# Protein content of mouse interscapular brown adipose tissue at room temperature (1 to 402 of 2010)

Interscapular brown adipose tissue was taken from wild-type mice housed at room temperature. Brown fat burns fatty acids in its many mitochondria and releases the energy as heat through uncoupling protein 1 (UCP1), which lets protons leak back across the inner mitochondrial membrane without making ATP. These wild-type animals served as controls in a study of chaperone-mediated autophagy in brown fat.

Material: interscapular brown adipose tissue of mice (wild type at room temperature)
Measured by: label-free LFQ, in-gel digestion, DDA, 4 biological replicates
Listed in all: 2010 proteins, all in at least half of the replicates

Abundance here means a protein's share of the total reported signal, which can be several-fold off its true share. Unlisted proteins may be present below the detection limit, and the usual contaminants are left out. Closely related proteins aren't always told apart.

Hbb-b1: 44000 ppm; Alb: 27000 ppm; Fabp4: 26000 ppm; Hba: 26000 ppm; Acaa2: 24000 ppm; Aco2: 16000 ppm; Acadl: 13000 ppm; Cs: 13000 ppm; Ca3: 13000 ppm; Hadh: 12000 ppm; Etfa: 12000 ppm; Mdh2: 11000 ppm; Etfb: 9900 ppm; Gapdh: 9500 ppm; Uqcrc2: 9400 ppm; Hadhb: 8700 ppm; Hadha: 8500 ppm; Gpd1: 8000 ppm.
Acadm: 7900 ppm; Hist1h2bp/H2bc12/H2bc4/…: 7600 ppm; Idh3a: 7600 ppm; H2ac20/Hist2h2aa1: 7400 ppm; Eci1: 7000 ppm; Decr1: 7000 ppm; Cox4i1: 6900 ppm; Pdhb: 6700 ppm; Eno1: 6500 ppm; Actb: 6200 ppm; Uqcrc1: 5900 ppm; Sucla2: 5900 ppm; Ndufa4: 5700 ppm; Acadvl: 5600 ppm; Ogdh: 5500 ppm; Ucp1: 5500 ppm; H4c1: 5500 ppm; Hspd1: 5400 ppm.
Aldoa: 5300 ppm; Acat1: 5300 ppm; Echs1: 5100 ppm; Tkt: 5000 ppm; Pdha1: 5000 ppm; Mtco2: 5000 ppm; Suclg1: 5000 ppm; Sod2: 4800 ppm; Gpd2: 4800 ppm; Ces1d: 4700 ppm; Slc25a4: 4400 ppm; Dld: 4400 ppm; Cox7a1: 4200 ppm; Cycs: 4100 ppm; Fh: 4100 ppm; Rps3: 4100 ppm; Acads: 4100 ppm; Ldha: 4000 ppm.
Eef1a1: 4000 ppm; Idh3g: 3900 ppm; Uqcrfs1: 3900 ppm; Slc25a5: 3900 ppm; Aldh6a1: 3700 ppm; Pkm: 3600 ppm; Mdh1: 3600 ppm; Acsl1: 3500 ppm; Cd36: 3300 ppm; Tpi1: 3300 ppm; Dlst: 3300 ppm; Prdx5: 3200 ppm; Pgk1: 3100 ppm; Dlat: 3100 ppm; Hspa9: 3000 ppm; Serpina1d: 3000 ppm; Uqcrq: 2800 ppm; Sdha: 2700 ppm.
Cox6c: 2700 ppm; Cyc1: 2600 ppm; Uqcrb: 2500 ppm; H1-2: 2500 ppm; Glul: 2500 ppm; Ldhd: 2500 ppm; Atp5f1a: 2400 ppm; Dbi: 2400 ppm; Rps27a/Uba52/Ubb/…: 2400 ppm; Dhrs7: 2300 ppm; Cox6b1: 2300 ppm; Ldhb: 2300 ppm; H3-5/H3-3a/H3c1: 2300 ppm; Aldh2: 2300 ppm; Etfdh: 2300 ppm; Tf: 2300 ppm; Pgam1: 2200 ppm; Pc: 2200 ppm.
Vim: 2200 ppm; Slc25a20: 2200 ppm; Vdac1: 2200 ppm; Sdhb: 2200 ppm; Atp5f1b: 2100 ppm; Coq9: 2100 ppm; Idh2: 2100 ppm; Cavin1: 2100 ppm; Prdx3: 2100 ppm; Prdx1: 2100 ppm; Mtch2: 2000 ppm; Gatd3: 2000 ppm; Anxa5: 2000 ppm; Slc25a3: 2000 ppm; Fabp3: 2000 ppm; Sod1: 2000 ppm; Serpina1a: 1900 ppm; Hsp90ab1: 1900 ppm.
Ndufs3: 1900 ppm; Serpina1e: 1900 ppm; Vdac2: 1800 ppm; Ywhae: 1800 ppm; Cse1l: 1800 ppm; Uqcrh: 1800 ppm; Hspa8: 1800 ppm; Ndufb8: 1800 ppm; Cox7c: 1800 ppm; Uqcr10: 1700 ppm; Cox5a: 1700 ppm; Taldo1: 1700 ppm; Ywhag: 1700 ppm; Myl1: 1600 ppm; Atp2a1: 1600 ppm; Hsd17b10: 1600 ppm; Pccb: 1600 ppm; Prdx4: 1600 ppm.
Phb1: 1500 ppm; Tuba1b: 1500 ppm; Ndufs1: 1500 ppm; Mgst1: 1500 ppm; Cpt2: 1500 ppm; Ech1: 1500 ppm; Hspe1: 1500 ppm; Cox5b: 1500 ppm; Ctsb: 1400 ppm; Phb2: 1400 ppm; Apoa1: 1400 ppm; Immt: 1400 ppm; Ppia: 1400 ppm; Gpi: 1400 ppm; Hibadh: 1400 ppm; Acot13: 1300 ppm; Serpina3k: 1300 ppm; Ivd: 1300 ppm.
Glud1: 1300 ppm; Hibch: 1300 ppm; Crat: 1300 ppm; Prdx2: 1300 ppm; Gnb2: 1300 ppm; Ndufa13: 1200 ppm; Cpt1b: 1200 ppm; Aoc3: 1200 ppm; Tufm: 1200 ppm; Ndufv1: 1200 ppm; Ndufa2: 1200 ppm; Lgals1: 1200 ppm; Ndufv2: 1200 ppm; Nme1: 1200 ppm; Cyb5a: 1200 ppm; Pvalb: 1200 ppm; Ak2: 1200 ppm; Coq8a: 1100 ppm.
Ahsg: 1100 ppm; Eno3: 1100 ppm; H1-4: 1100 ppm; Ndufb4: 1100 ppm; Gstm1: 1100 ppm; Ndufa10: 1100 ppm; Bcat2: 1100 ppm; Plin1: 1100 ppm; Pcca: 1100 ppm; Aifm1: 1100 ppm; Ndufs2: 1100 ppm; Anxa2: 1000 ppm; Slc25a1: 1000 ppm; Impdh1: 1000 ppm; Ndufb10: 1000 ppm; Ndufb11: 1000 ppm; Pgm1: 990 ppm; Ndufb3: 980 ppm.
Mecr: 970 ppm; Mpc2: 970 ppm; Fasn: 970 ppm; Ddt: 970 ppm; Tpm2: 960 ppm; Ndufa8: 960 ppm; Bsg: 940 ppm; Ehd2: 940 ppm; Rab6a/Rab6b: 930 ppm; Myl11: 890 ppm; Txn: 890 ppm; Ctsd: 880 ppm; Tubb4b: 880 ppm; Dnpep: 880 ppm; Ndufa12: 860 ppm; Ndufb5: 860 ppm; Ndufs8: 860 ppm; Ca2: 840 ppm.
Me1: 840 ppm; Ndufa9: 840 ppm; Apoo: 830 ppm; Pgd: 830 ppm; Mccc2: 830 ppm; Ndufs7: 830 ppm; Mpc1: 810 ppm; Ndufa6: 810 ppm; Oxct1: 810 ppm; Ftl1: 810 ppm; Ppa1: 810 ppm; Pck1: 810 ppm; Ndufb7: 800 ppm; Ndufs4: 800 ppm; Ssrp1: 800 ppm; Isoc2a: 800 ppm; Gsto1: 790 ppm; Prdx6: 780 ppm.
Aldh4a1: 780 ppm; Macrod1: 780 ppm; Atp2a3: 770 ppm; Hpx: 770 ppm; Arhgdia: 770 ppm; Dbt: 760 ppm; Chchd3: 740 ppm; Ak3: 730 ppm; Casq1: 720 ppm; Got2: 710 ppm; Ndufb9: 710 ppm; Adipoq: 710 ppm; Pgam2: 710 ppm; Clybl: 700 ppm; Acly: 690 ppm; Lum: 690 ppm; Pzp: 690 ppm; Pebp1: 680 ppm.
Vdac3: 680 ppm; Tubgcp6: 680 ppm; Ogn: 680 ppm; Atp5me: 670 ppm; Ywhaq: 670 ppm; Atp5po: 660 ppm; Hspa5: 650 ppm; Prkar2b: 640 ppm; Anxa6: 640 ppm; Gstp1/Gstp2: 640 ppm; Idh1: 630 ppm; Acot2: 630 ppm; Cav1: 630 ppm; Fth1: 630 ppm; Lipe: 630 ppm; Gna11: 630 ppm; Cisd1: 620 ppm; Sptb: 620 ppm.
Cfl1: 610 ppm; Tpm1: 610 ppm; Serpina1b: 610 ppm; Ywhaz: 600 ppm; Cavin2: 600 ppm; Acss1: 600 ppm; Pygl: 590 ppm; Suclg2: 590 ppm; Gstz1: 590 ppm; Rab10: 580 ppm; Adhfe1: 580 ppm; Pdhx: 580 ppm; Ndufb1: 570 ppm; Slc25a11: 560 ppm; Mpz: 560 ppm; Eef2: 560 ppm; Atp5mf: 560 ppm; Tnnt3: 550 ppm.
Acad10: 550 ppm; Pfn1: 550 ppm; Rmdn1: 550 ppm; Akr1b1: 540 ppm; Hnrnpa2b1: 540 ppm; Vcp: 540 ppm; Serpina3m: 530 ppm; Tmem109: 530 ppm; Letmd1: 520 ppm; Nme2: 520 ppm; Ndufc2: 520 ppm; Atp5f1c: 520 ppm; Ndufs5: 510 ppm; Rpsa: 510 ppm; Cat: 510 ppm; Hsd17b8: 510 ppm; Mccc1: 510 ppm; Samm50: 510 ppm.
Ak1: 500 ppm; Pgls: 500 ppm; Ttr: 500 ppm; Atp5f1d: 500 ppm; Ndufa11: 490 ppm; Lypla1: 490 ppm; Mtco1: 490 ppm; Mmut: 490 ppm; Blvrb: 490 ppm; Maob: 490 ppm; Ndufa5: 490 ppm; H1-0: 480 ppm; Sdhc: 480 ppm; Ywhab: 480 ppm; Gc: 480 ppm; Bckdha: 480 ppm; Letm1: 480 ppm; Plec: 480 ppm.
Calr: 480 ppm; P4hb: 470 ppm; Trap1: 470 ppm; Ptgr3: 470 ppm; Thrsp: 460 ppm; Mtnd1: 460 ppm; Sfxn1: 450 ppm; Cox6a1: 450 ppm; Bckdhb: 450 ppm; Selenbp1/Selenbp2: 450 ppm; Akr1a1: 450 ppm; Hsdl2: 450 ppm; Ndufab1: 450 ppm; Nampt: 450 ppm; Park7: 440 ppm; Dhdh: 440 ppm; Ephx2: 440 ppm; Mtnd5: 440 ppm.
Prxl2a: 440 ppm; Acadsb: 440 ppm; Naxe: 440 ppm; Aqp1: 430 ppm; Tex264: 430 ppm; Dcn: 430 ppm; Q91V76 (Ester hydrolase C11orf54 homolog): 420 ppm; Eci2: 420 ppm; Auh: 420 ppm; Apool: 410 ppm; Hint2: 410 ppm; Tubb5: 400 ppm; Gbe1: 400 ppm; Adh5: 400 ppm; Gpx4: 400 ppm; Apmap: 400 ppm; H2az2/H2az1: 390 ppm; Adh1: 390 ppm.
Slc16a1: 390 ppm; Gdi2: 390 ppm; Pdia3: 390 ppm; Mug1: 390 ppm; Acat2: 390 ppm; Ndufb6: 390 ppm; Sdhd: 380 ppm; Grhpr: 380 ppm; Cox7a2: 380 ppm; Fermt3: 380 ppm; Serpinh1: 380 ppm; Pygm: 380 ppm; Atp5mk: 370 ppm; Mb: 370 ppm; Fmo1: 370 ppm; Pfkl: 370 ppm; Eif4a1: 370 ppm; Fkbp1a: 370 ppm.
Fga: 360 ppm; Calm3/Calm2/Calm1: 360 ppm; Pfkm: 360 ppm; Rpl7: 360 ppm; Cbr4: 350 ppm; Prkaca: 350 ppm; Mtx2: 350 ppm; Ghitm: 350 ppm; Glrx3: 340 ppm; Echdc1: 340 ppm; Pnp: 340 ppm; Rps20: 340 ppm; Hsp90b1: 340 ppm; Gstk1: 340 ppm; Dgat1: 340 ppm; Acad8: 330 ppm; Psma5: 330 ppm; Fabp5: 330 ppm.
Aldh9a1: 330 ppm; Naca: 330 ppm; Q8VE95 (UPF0598 protein C8orf82 homolog): 330 ppm; Dhrs4: 330 ppm; Fahd2a: 330 ppm; Tnni2: 330 ppm; Rpl22: 320 ppm; Coq3: 320 ppm; Kng1: 320 ppm; Dmac2l: 320 ppm; Vcl: 320 ppm; Tmem14c: 320 ppm; Esd: 320 ppm; Cd81: 320 ppm; Timm44: 320 ppm; Ces1c: 320 ppm; Nit2: 320 ppm; Acad9: 320 ppm.
Atp5pb: 320 ppm; Grpel1: 320 ppm; Lonp1: 310 ppm; Rtn3: 310 ppm; Rpl11: 310 ppm; Gnai2: 310 ppm.

Mitochondrial enzymes of fatty acid beta-oxidation, the citric acid cycle and the respiratory chain dominate the list, together with the adipocyte fatty acid-binding protein FABP4 and UCP1, as expected for thermogenic brown fat. Haemoglobin and albumin rank near the top because the tissue is richly vascularised and holds blood. Skeletal muscle proteins are also abundant, some more than UCP1, so the dissected tissue evidently includes adjacent muscle.